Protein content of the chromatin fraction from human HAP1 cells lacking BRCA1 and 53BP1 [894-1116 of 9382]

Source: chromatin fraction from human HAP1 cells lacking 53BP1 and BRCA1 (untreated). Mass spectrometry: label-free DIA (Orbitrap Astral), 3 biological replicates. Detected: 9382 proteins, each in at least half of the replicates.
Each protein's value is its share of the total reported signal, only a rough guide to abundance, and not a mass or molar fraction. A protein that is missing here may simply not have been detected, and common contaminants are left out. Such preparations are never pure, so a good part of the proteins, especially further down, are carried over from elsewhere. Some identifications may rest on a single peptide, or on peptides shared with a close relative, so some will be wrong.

Carboxymethylenebutenolidase homolog (CMBL) [Q96DG6]: 0.019%, usual location: cytoplasm and cytosol; Mannosyl-oligosaccharide glucosidase (MOGS) [Q13724]: 0.019%, usual location: endoplasmic reticulum; Small ribosomal subunit protein eS24 (RPS24) [P62847]: 0.019%, usual location: cytoplasm and nucleus; Mannose-P-dolichol utilization defect 1 protein (MPDU1) [O75352]: 0.019%, usual location: membrane; Ubiquitin-conjugating enzyme E2 K (UBE2K) [P61086]: 0.019%, usual location: cytoplasm; Actin-related protein 2/3 complex subunit 5-like protein (ARPC5L) [Q9BPX5]: 0.019%, usual location: cytoplasm and cytoskeleton; Actin-related protein 2/3 complex subunit 5 (ARPC5) [O15511]: 0.019%, usual location: cytoplasm and cytoskeleton; Coatomer subunit gamma-1 (COPG1) [Q9Y678]: 0.019%, usual location: cytoplasm and Golgi; HEAT repeat-containing protein 1 (HEATR1) [Q9H583]: 0.019%, usual location: nucleus and nucleolus; Peptidyl-prolyl cis-trans isomerase FKBP3 (FKBP3) [Q00688]: 0.019%, usual location: nucleus; Lysine--tRNA ligase (KARS1) [Q15046]: 0.019%, usual location: cytoplasm and cytosol; CAAX prenyl protease 1 homolog (ZMPSTE24) [O75844]: 0.019%, usual location: endoplasmic reticulum and nucleus; V-type proton ATPase subunit d 1 (ATP6V0D1) [P61421]: 0.019%, usual location: membrane and lysosome; RNA helicase aquarius (AQR) [O60306]: 0.019%, usual location: nucleus and nucleoplasm; Peptidyl-prolyl cis-trans isomerase-like 1 (PPIL1) [Q9Y3C6]: 0.019%, usual location: nucleus; ER membrane protein complex subunit 1 (EMC1) [Q8N766]: 0.019%, usual location: endoplasmic reticulum; Protein ERGIC-53 (LMAN1) [P49257]: 0.019%, usual location: endoplasmic reticulum and Golgi; Reticulocalbin-1 (RCN1) [Q15293]: 0.019%, usual location: endoplasmic reticulum; Splicing factor 45 (RBM17) [Q96I25]: 0.019%, usual location: nucleus; Ribosome biogenesis protein BRX1 homolog (BRIX1) [Q8TDN6]: 0.019%, usual location: nucleus and nucleolus; Nuclear mitotic apparatus protein 1 (NUMA1) [Q14980]: 0.019%, usual location: nucleus and nucleoplasm; Small COPII coat GTPase SAR1B (SAR1B) [Q9Y6B6]: 0.019%, usual location: endoplasmic reticulum and Golgi.
PHD finger protein 6 (PHF6) [Q8IWS0]: 0.019%, usual location: nucleus and nucleolus; Beta-2-syntrophin (SNTB2) [Q13425]: 0.019%, usual location: membrane and cytoplasmic vesicle; Chromatin assembly factor 1 subunit B (CHAF1B) [Q13112]: 0.019%, usual location: nucleus and cytoplasm; Cytotoxic granule associated RNA binding protein TIA1 (TIA1/TIAL1) [P31483]: 0.019%, usual location: nucleus and cytoplasm; Dihydropyrimidinase-related protein 5 (DPYSL5) [Q9BPU6]: 0.019%, usual location: cytoplasm; AP-2 complex subunit beta (AP2B1) [P63010]: 0.019%, usual location: cell membrane and membrane; Dihydropyrimidinase (DPYS/CRMP1/DPYSL3) [Q14117]: 0.019%; Myosin-10 (MYH10/MYH11) [P35580]: 0.018%, usual location: cell projection and lamellipodium; Copine-3 (CPNE3/CPNE8/CPNE2/…) [O75131]: 0.018%, usual location: nucleus and cytoplasm; SUMO-activating enzyme subunit 1 (SAE1) [Q9UBE0]: 0.018%, usual location: nucleus; WD repeat-containing protein 18 (WDR18) [Q9BV38]: 0.018%, usual location: nucleus and nucleolus; Ataxin-10 (ATXN10) [Q9UBB4]: 0.018%, usual location: cytoplasm and perinuclear region; Alcohol dehydrogenase class-3 (ADH5) [P11766]: 0.018%, usual location: cytoplasm; Carbonyl reductase [NADPH] 1 (CBR1) [P16152]: 0.018%, usual location: cytoplasm; Glutamate-rich WD repeat-containing protein 1 (GRWD1) [Q9BQ67]: 0.018%, usual location: nucleus and nucleolus; Protein transport protein Sec61 subunit beta (SEC61B) [P60468]: 0.018%, usual location: endoplasmic reticulum; 26S proteasome non-ATPase regulatory subunit 8 (PSMD8) [P48556]: 0.018%; KH domain-containing RNA-binding protein QKI (QKI) [Q96PU8]: 0.018%, usual location: nucleus and cytoplasm; RANBP2-like and GRIP domain-containing protein 8 (RGPD8/RANBP2/RGPD5) [O14715]: 0.018%; Eukaryotic translation initiation factor 2A (EIF2A) [Q9BY44]: 0.018%; G-protein coupled receptor family C group 5 member C (GPRC5C) [Q9NQ84]: 0.018%, usual location: cell membrane and cytoplasmic vesicle membrane; Small ribosomal subunit protein uS19 (RPS15) [P62841]: 0.018%, usual location: cytoplasm.
dCTP pyrophosphatase 1 (DCTPP1) [Q9H773]: 0.018%, usual location: mitochondrion and nucleus; DNA-directed RNA polymerase II subunit RPB2 (POLR2B) [P30876]: 0.018%, usual location: nucleus; DNA-directed RNA polymerases I, II, and III subunit RPABC3 (POLR2H) [P52434]: 0.018%, usual location: nucleus and nucleolus; S-phase kinase-associated protein 1 (SKP1) [P63208]: 0.018%; Signal peptidase complex catalytic subunit SEC11A (SEC11A) [P67812]: 0.018%, usual location: endoplasmic reticulum; Tubulin beta-4B chain (TUBB4B) [P68371]: 0.018%, usual location: cytoplasm and cytoskeleton; ATP synthase F(0) complex subunit g, mitochondrial (ATP5MG) [O75964]: 0.018%, usual location: mitochondrion; Eukaryotic translation initiation factor 4E (EIF4E) [P06730]: 0.018%, usual location: cytoplasm and p-body; Transcription elongation factor SPT4 (SUPT4H1) [P63272]: 0.018%, usual location: nucleus; Integral membrane protein 2A (ITM2A) [O43736]: 0.018%, usual location: membrane; Eukaryotic translation initiation factor 4 gamma 3 (EIF4G3/EIF4G1) [O43432]: 0.018%; Isochorismatase domain-containing protein 1 (ISOC1) [Q96CN7]: 0.018%; Lymphokine-activated killer T-cell-originated protein kinase (PBK) [Q96KB5]: 0.018%; Ubiquitin-conjugating enzyme E2 S (UBE2S) [Q16763]: 0.018%; Carnitine O-palmitoyltransferase 2, mitochondrial (CPT2) [P23786]: 0.018%, usual location: mitochondrion; RNA transcription, translation and transport factor protein (RTRAF) [Q9Y224]: 0.018%, usual location: nucleus and cytoplasm; Coatomer subunit beta (COPB1) [P53618]: 0.018%, usual location: cytoplasm and Golgi; Arginine--tRNA ligase, cytoplasmic (RARS1) [P54136]: 0.018%, usual location: cytoplasm and cytosol; Proteasome assembly chaperone 1 (PSMG1) [O95456]: 0.018%, usual location: cytoplasm and endoplasmic reticulum; Polymerase delta-interacting protein 2 (POLDIP2) [Q9Y2S7]: 0.018%, usual location: mitochondrion and nucleus; NF-kappa-B-repressing factor (NKRF) [O15226]: 0.018%, usual location: nucleus and nucleolus; Signal recognition particle receptor subunit beta (SRPRB) [Q9Y5M8]: 0.018%, usual location: endoplasmic reticulum.
Aldehyde dehydrogenase X, mitochondrial (ALDH1B1) [P30837]: 0.018%, usual location: mitochondrion; Leucine--tRNA ligase, cytoplasmic (LARS1) [Q9P2J5]: 0.018%, usual location: cytoplasm; Microtubule-associated protein 1B (MAP1B) [P46821]: 0.018%, usual location: cytoplasm and cytoskeleton; Serine/threonine-protein kinase 26 (STK26) [Q9P289]: 0.018%, usual location: cytoplasm and Golgi; Prostaglandin E synthase 3 (PTGES3) [Q15185]: 0.018%, usual location: cytoplasm; Ferritin heavy chain (FTH1) [P02794]: 0.018%, usual location: cytoplasm and lysosome; Serine/threonine-protein kinase OSR1 (OXSR1) [O95747]: 0.018%, usual location: cytoplasm; Guanine nucleotide exchange factor VAV2 (VAV2) [P52735]: 0.018%; Talin-1 (TLN1) [Q9Y490]: 0.018%, usual location: cell projection and ruffle membrane; Ubiquitin carboxyl-terminal hydrolase 7 (USP7) [Q93009]: 0.018%, usual location: nucleus and cytoplasm; Polyadenylate-binding protein-interacting protein 2 (PAIP2) [Q9BPZ3]: 0.018%, usual location: cytoplasm; SWI/SNF complex subunit SMARCC1 (SMARCC1) [Q92922]: 0.017%, usual location: nucleus and cytoplasm; Nucleolar complex protein 4 homolog (NOC4L) [Q9BVI4]: 0.017%, usual location: nucleus and nucleolus; Lanosterol synthase (LSS) [P48449]: 0.017%, usual location: endoplasmic reticulum; 3-hydroxyisobutyryl-CoA hydrolase, mitochondrial (HIBCH) [Q6NVY1]: 0.017%, usual location: mitochondrion; Mediator of DNA damage checkpoint protein 1 (MDC1) [Q14676]: 0.017%, usual location: nucleus and chromosome; 6-phosphogluconolactonase (PGLS) [O95336]: 0.017%, usual location: cytoplasm; Bifunctional methylenetetrahydrofolate dehydrogenase/cyclohydrolase, mitochondrial (MTHFD2) [P13995]: 0.017%, usual location: mitochondrion; Eukaryotic translation initiation factor 3 subunit B (EIF3B) [P55884]: 0.017%, usual location: cytoplasm and stress granule; Protein RRP5 homolog (PDCD11) [Q14690]: 0.017%, usual location: nucleus and nucleolus; WW domain-binding protein 11 (WBP11) [Q9Y2W2]: 0.017%, usual location: nucleus and cytoplasm; Ubiquitin-associated protein 2-like (UBAP2L) [Q14157]: 0.017%, usual location: nucleus and chromosome.
Tubulin-folding cofactor B (TBCB) [Q99426]: 0.017%, usual location: cytoplasm and cytoskeleton; ATP-dependent RNA helicase DDX19A (DDX19A) [Q9NUU7]: 0.017%, usual location: cytoplasm and nucleus; 26S proteasome non-ATPase regulatory subunit 4 (PSMD4) [P55036]: 0.017%; Protein arginine N-methyltransferase 1 (PRMT1) [Q99873]: 0.017%, usual location: nucleus and nucleoplasm; Acylamino-acid-releasing enzyme (APEH) [P13798]: 0.017%, usual location: cytoplasm; C-terminal-binding protein 2 (CTBP2/CTBP1) [P56545]: 0.017%, usual location: nucleus and synapse; Double-strand-break repair protein rad21 homolog (RAD21/RAD21L1) [O60216]: 0.017%, usual location: nucleus and chromosome; 26S proteasome non-ATPase regulatory subunit 12 (PSMD12) [O00232]: 0.017%; 2,4-dienoyl-CoA reductase [(3E)-enoyl-CoA-producing], mitochondrial (DECR1) [Q16698]: 0.017%, usual location: mitochondrion; Pyruvate dehydrogenase E1 component subunit beta, mitochondrial (PDHB) [P11177]: 0.017%, usual location: mitochondrion; Dihydropteridine reductase (QDPR) [P09417]: 0.017%; Protein CutA (CUTA) [O60888]: 0.017%; Protein NipSnap homolog 2 (NIPSNAP2) [O75323]: 0.017%, usual location: mitochondrion; Ubiquitin-like protein 5 (UBL5) [Q9BZL1]: 0.017%, usual location: cytoplasm and nucleus; H/ACA ribonucleoprotein complex subunit 2 (NHP2) [Q9NX24]: 0.017%, usual location: nucleus and nucleolus; RNA-binding protein 12 (RBM12) [Q9NTZ6]: 0.017%, usual location: nucleus; Translation machinery-associated protein 7 (TMA7) [Q9Y2S6]: 0.017%; Protein SGT1 homolog (SUGT1) [Q9Y2Z0]: 0.017%, usual location: cytoplasm and nucleus; Protein TFG (TFG) [Q92734]: 0.017%, usual location: endoplasmic reticulum; Phenylalanine--tRNA ligase alpha subunit (FARSA) [Q9Y285]: 0.017%, usual location: cytoplasm; Calcium-regulated heat-stable protein 1 (CARHSP1) [Q9Y2V2]: 0.017%, usual location: cytoplasm and p-body; Serine/threonine-protein kinase PAK 3 (PAK3/PAK1/PAK2) [O75914]: 0.017%, usual location: cytoplasm.
DNA-directed RNA polymerases I, II, and III subunit RPABC2 (POLR2F) [P61218]: 0.017%, usual location: nucleus and nucleolus; Insulin-degrading enzyme (IDE) [P14735]: 0.017%, usual location: cytoplasm and cytosol; Proteasome subunit beta type-4 (PSMB4) [P28070]: 0.017%, usual location: cytoplasm and nucleus; Delta(24)-sterol reductase (DHCR24) [Q15392]: 0.017%, usual location: endoplasmic reticulum and Golgi; Protein SEC13 homolog (SEC13) [P55735]: 0.017%, usual location: cytoplasmic vesicle and copii-coated vesicle membrane; Coatomer subunit gamma-2 (COPG2/COPG1) [Q9UBF2]: 0.017%, usual location: cytoplasm and cytosol; 26S proteasome non-ATPase regulatory subunit 1 (PSMD1) [Q99460]: 0.017%; Eukaryotic translation initiation factor 1A, X-chromosomal (EIF1AX) [P47813]: 0.017%, usual location: cytoplasm; Ubiquitin-conjugating enzyme E2 variant 1 (UBE2V1) [Q13404]: 0.017%, usual location: nucleus; CTP synthase 1 (CTPS1) [P17812]: 0.017%, usual location: cytoplasm and cytosol; NEDD8-conjugating enzyme Ubc12 (UBE2M) [P61081]: 0.017%; Serpin B6 (SERPINB6) [P35237]: 0.017%, usual location: cytoplasm; ADP-ribosylation factor-like protein 3 (ARL3) [P36405]: 0.017%, usual location: Golgi and cytoplasm; Glutathione peroxidase 1 (GPX1) [P07203]: 0.017%, usual location: cytoplasm and mitochondrion; Rab-like protein 6 (RABL6) [Q3YEC7]: 0.017%, usual location: cytoplasm and nucleus; Stomatin-like protein 2, mitochondrial (STOML2) [Q9UJZ1]: 0.017%, usual location: cell membrane and mitochondrion; Sodium/potassium-transporting ATPase subunit beta-1 (ATP1B1) [P05026]: 0.017%, usual location: cell membrane and apical cell membrane; Microfibrillar-associated protein 1 (MFAP1) [P55081]: 0.017%, usual location: nucleus; Eukaryotic initiation factor 4A-II (EIF4A2) [Q14240]: 0.017%; Peptidyl-prolyl cis-trans isomerase D (PPID) [Q08752]: 0.017%, usual location: cytoplasm and nucleus; Ras-related protein Rab-18 (RAB18) [Q9NP72]: 0.017%, usual location: endoplasmic reticulum and Golgi; 7-dehydrocholesterol reductase (DHCR7) [Q9UBM7]: 0.017%, usual location: endoplasmic reticulum.
Transcription elongation regulator 1 (TCERG1) [O14776]: 0.017%, usual location: nucleus; Medium-chain specific acyl-CoA dehydrogenase, mitochondrial (ACADM) [P11310]: 0.017%, usual location: mitochondrion; Replication protein A 14 kDa subunit (RPA3) [P35244]: 0.017%, usual location: nucleus; Ubiquitin carboxyl-terminal hydrolase 39 (USP39) [Q53GS9]: 0.017%, usual location: nucleus; Sterol O-acyltransferase 1 (SOAT1) [P35610]: 0.017%, usual location: endoplasmic reticulum; Protein phosphatase 1G (PPM1G) [O15355]: 0.017%, usual location: cytoplasm and membrane; AP-1 complex subunit beta-1 (AP1B1) [Q10567]: 0.017%, usual location: Golgi and cytoplasmic vesicle; Integrin beta-1 (ITGB1) [P05556]: 0.017%, usual location: cell membrane and cell projection; Dolichol-phosphate mannosyltransferase subunit 1 (DPM1) [O60762]: 0.017%, usual location: endoplasmic reticulum; Diphosphoinositol polyphosphate phosphohydrolase 3-beta (NUDT11) [Q96G61]: 0.017%, usual location: cytoplasm; Na(+)/H(+) exchange regulatory cofactor NHE-RF2 (NHERF2) [Q15599]: 0.017%, usual location: endomembrane system and nucleus; Ras-related protein Rab-35 (RAB35) [Q15286]: 0.017%, usual location: cell membrane and membrane; Superoxide dismutase [Mn], mitochondrial (SOD2) [P04179]: 0.017%, usual location: mitochondrion; Calcium homeostasis endoplasmic reticulum protein (CHERP) [Q8IWX8]: 0.016%, usual location: cytoplasm and perinuclear region; Bystin (BYSL) [Q13895]: 0.016%, usual location: cytoplasm and nucleus; Creatine kinase U-type, mitochondrial (CKMT1A) [P12532]: 0.016%, usual location: mitochondrion; NFU1 iron-sulfur cluster scaffold homolog, mitochondrial (NFU1) [Q9UMS0]: 0.016%, usual location: mitochondrion and cytoplasm; Large ribosomal subunit protein eL32 (RPL32) [P62910]: 0.016%, usual location: cytoplasm; Vesicle-associated membrane protein-associated protein B/C (VAPB) [O95292]: 0.016%, usual location: endoplasmic reticulum; Tropomyosin alpha-1 chain (TPM1) [P09493]: 0.016%, usual location: cytoplasm and cytoskeleton; Eukaryotic translation initiation factor 5B (EIF5B) [O60841]: 0.016%, usual location: cytoplasm; Glycogenin-1 (GYG1) [P46976]: 0.016%, usual location: cytoplasm and nucleus.
Histone chaperone ASF1B (ASF1B/ASF1A) [Q9NVP2]: 0.016%, usual location: nucleus and cytoplasm; Cysteine--tRNA ligase, cytoplasmic (CARS1) [P49589]: 0.016%, usual location: cytoplasm; Glutamine--fructose-6-phosphate aminotransferase [isomerizing] 1 (GFPT1) [Q06210]: 0.016%; Protein-L-isoaspartate(D-aspartate) O-methyltransferase (PCMT1) [P22061]: 0.016%, usual location: cytoplasm and cytosol; Annexin A5 (ANXA5) [P08758]: 0.016%; E3 UFM1-protein ligase 1 (UFL1) [O94874]: 0.016%, usual location: endoplasmic reticulum and cytoplasm; Spectrin beta chain, non-erythrocytic 2 (SPTBN2/SPTBN1) [O15020]: 0.016%, usual location: cytoplasm and cytoskeleton; Protein Red (IK) [Q13123]: 0.016%, usual location: nucleus and nucleoplasm; Small nuclear ribonucleoprotein F (SNRPF) [P62306]: 0.016%, usual location: cytoplasm and cytosol; Peptidyl-prolyl cis-trans isomerase FKBP10 (FKBP10) [Q96AY3]: 0.016%, usual location: endoplasmic reticulum; tRNA methyltransferase 10 homolog C (TRMT10C) [Q7L0Y3]: 0.016%, usual location: mitochondrion; Aspartate--tRNA ligase, mitochondrial (DARS2) [Q6PI48]: 0.016%, usual location: mitochondrion; Actin-related protein 2/3 complex subunit 3 (ARPC3) [O15145]: 0.016%, usual location: cytoplasm and cytoskeleton; DNA mismatch repair protein Msh6 (MSH6) [P52701]: 0.016%, usual location: nucleus and chromosome; Small ribosomal subunit protein eS21 (RPS21) [P63220]: 0.016%, usual location: cytoplasm and cytosol; Coronin-1C (CORO1C) [Q9ULV4]: 0.016%, usual location: cell membrane and cell projection; Catenin delta-1 (CTNND1) [O60716]: 0.016%, usual location: cell junction and adherens junction; Proteasome activator complex subunit 2 (PSME2) [Q9UL46]: 0.016%; Transcription elongation factor A protein 1 (TCEA1) [P23193]: 0.016%, usual location: nucleus; AP-2 complex subunit sigma (AP2S1) [P53680]: 0.016%, usual location: cell membrane and membrane; N-acetylneuraminate-9-phosphate synthase (NANS) [Q9NR45]: 0.016%; Large proline-rich protein BAG6 (BAG6) [P46379]: 0.016%, usual location: cytoplasm and cytosol.
Malectin (MLEC) [Q14165]: 0.016%, usual location: endoplasmic reticulum; Anillin (ANLN) [Q9NQW6]: 0.016%, usual location: nucleus and cytoplasm; Serine/threonine-protein phosphatase PGAM5, mitochondrial (PGAM5) [Q96HS1]: 0.016%, usual location: mitochondrion; COP9 signalosome complex subunit 5 (COPS5) [Q92905]: 0.016%, usual location: cytoplasm and cytosol; Prelamin-A/C (LMNA) [P02545]: 0.016%, usual location: nucleus and nucleoplasm; ATP-dependent 6-phosphofructokinase, platelet type (PFKP) [Q01813]: 0.016%, usual location: cytoplasm; Phosphoribosyl pyrophosphate synthase-associated protein 2 (PRPSAP2/PRPSAP1) [O60256]: 0.016%; BAG family molecular chaperone regulator 2 (BAG2) [O95816]: 0.016%; Actin-related protein 2 (ACTR2) [P61160]: 0.016%, usual location: cytoplasm and cytoskeleton; Sister chromatid cohesion protein PDS5 homolog A (PDS5A) [Q29RF7]: 0.016%, usual location: nucleus; Nuclear pore complex protein Nup214 (NUP214) [P35658]: 0.016%, usual location: nucleus and nuclear pore complex; Nuclear pore glycoprotein p62 (NUP62) [P37198]: 0.016%, usual location: nucleus and nuclear pore complex; Probable serine carboxypeptidase CPVL (CPVL) [Q9H3G5]: 0.016%; Peroxisomal multifunctional enzyme type 2 (HSD17B4) [P51659]: 0.016%, usual location: peroxisome; N-terminal Xaa-Pro-Lys N-methyltransferase 1 (NTMT1) [Q9BV86]: 0.016%, usual location: nucleus; Microsomal glutathione S-transferase 2 (MGST2) [Q99735]: 0.016%, usual location: endoplasmic reticulum and microsome membrane; Probable ATP-dependent RNA helicase DDX23 (DDX23) [Q9BUQ8]: 0.016%, usual location: nucleus and chromosome; 5'-nucleotidase domain-containing protein 2 (NT5DC2) [Q9H857]: 0.016%, usual location: cytoplasm; Gamma-enolase (ENO2) [P09104]: 0.016%, usual location: cytoplasm and cell membrane; Cullin-4B (CUL4B) [Q13620]: 0.016%, usual location: cytoplasm and nucleus; Helicase MOV-10 (MOV10) [Q9HCE1]: 0.016%, usual location: cytoplasm and p-body; Ras-related protein Rab-21 (RAB21) [Q9UL25]: 0.016%, usual location: endoplasmic reticulum and Golgi.
Low molecular weight phosphotyrosine protein phosphatase (ACP1) [P24666]: 0.016%, usual location: cytoplasm; Ubiquitin-conjugating enzyme E2 D3 (UBE2D3) [P61077]: 0.016%, usual location: cell membrane and endosome membrane; Activity-dependent neuroprotector homeobox protein (ADNP) [Q9H2P0]: 0.016%, usual location: nucleus and chromosome; Succinate dehydrogenase [ubiquinone] flavoprotein subunit, mitochondrial (SDHA) [P31040]: 0.016%, usual location: mitochondrion; Eukaryotic translation initiation factor 3 subunit F (EIF3F) [O00303]: 0.016%, usual location: cytoplasm; Large ribosomal subunit protein eL36 (RPL36) [Q9Y3U8]: 0.016%, usual location: cytoplasm and cytosol; ADP-ribosylation factor 5 (ARF5) [P84085]: 0.016%, usual location: Golgi and cytoplasm; Clustered mitochondria protein homolog (CLUH) [O75153]: 0.016%, usual location: cytoplasm and cytoplasmic granule; Enhancer of mRNA-decapping protein 4 (EDC4) [Q6P2E9]: 0.016%, usual location: cytoplasm and p-body; Destrin (DSTN) [P60981]: 0.016%; Pre-mRNA-processing factor 6 (PRPF6) [O94906]: 0.016%, usual location: nucleus and nucleoplasm; E3 ubiquitin-protein ligase UHRF1 (UHRF1) [Q96T88]: 0.015%, usual location: nucleus; RNA-binding protein 25 (RBM25) [P49756]: 0.015%, usual location: nucleus and cytoplasm; Elongation factor-like GTPase 1 (EFL1) [Q7Z2Z2]: 0.015%; Chromosome alignment-maintaining phosphoprotein 1 (CHAMP1) [Q96JM3]: 0.015%, usual location: nucleus and chromosome; Beta-centractin (ACTR1B/ACTR1A) [P42025]: 0.015%, usual location: cytoplasm and cytoskeleton; Nicotinamide phosphoribosyltransferase (NAMPT) [P43490]: 0.015%, usual location: nucleus and cytoplasm; Histone acetyltransferase KAT6B (KAT6B/KAT6A) [Q8WYB5]: 0.015%, usual location: nucleus; Ribosome-binding protein 1 (RRBP1) [Q9P2E9]: 0.015%, usual location: endoplasmic reticulum; Developmentally-regulated GTP-binding protein 1 (DRG1) [Q9Y295]: 0.015%, usual location: nucleus and cytoplasm; ATP-dependent RNA helicase DDX42 (DDX42) [Q86XP3]: 0.015%, usual location: cytoplasm and nucleus; Lysine-specific histone demethylase 1A (KDM1A) [O60341]: 0.015%, usual location: nucleus and chromosome.
Solute carrier family 4 member 11 (SLC4A11) [Q8NBS3]: 0.015%, usual location: cell membrane and basolateral cell membrane; Eukaryotic translation initiation factor 4 gamma 2 (EIF4G2) [P78344]: 0.015%; Glucosamine-6-phosphate deaminase 1 (GNPDA1) [P46926]: 0.015%, usual location: cytoplasm.